## Inava Innate immunity activator protein in Mus musculus

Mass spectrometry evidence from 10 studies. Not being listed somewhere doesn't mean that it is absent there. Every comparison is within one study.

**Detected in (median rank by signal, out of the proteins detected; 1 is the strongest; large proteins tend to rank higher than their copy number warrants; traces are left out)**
intestinal crypts | #2600 of 4100 (1 study)
hepatoma cells | #4100 of 8600 (1 study)
colon epithelial cells | #4100 of 7300 (2 studies, 3900 to 4300)
colon epithelium (Mus musculus with Citrobacter rodentium) | #4200 of 6300 (1 study)
intestinal epithelial cells | #4900 of 7300 (1 study)

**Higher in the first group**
wild-type C. rodentium-attached cells (6 dpi) vs uninfected, in EpCAM+ colonic epithelial cells sorted from distal colon of C57BL/6 mice: 1.5× (n=3)
CRM12 C. rodentium-attached cells (6 dpi) vs uninfected, in EpCAM+ colonic epithelial cells sorted from distal colon of C57BL/6 mice: 1.4× (n=3)
Hpb infection (day 14) vs naive, in mast cell ST2 cKO mice, in duodenum of adult MCPT5Cre x ST2f/f mast cell ST2 conditional knockout mice: quantified only in cKO infected (n=4)
wild-type Citrobacter rodentium infection vs uninfected, in intestinal epithelial cells isolated from the colon of mice: 1.3× (n=2)

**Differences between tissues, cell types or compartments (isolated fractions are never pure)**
MoVes vs small EVs, in extracellular vesicles from mouse 4T1 breast cancer cells: 2.8× lower (n=3)

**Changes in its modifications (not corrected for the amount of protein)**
Y333 phosphotyrosine (Q7TN12): Fgfr2 lacking exon 18 vs full-length Fgfr2, in mouse NMuMG mammary epithelial cells stably expressing the indicated construct: 2.6× higher (n=3)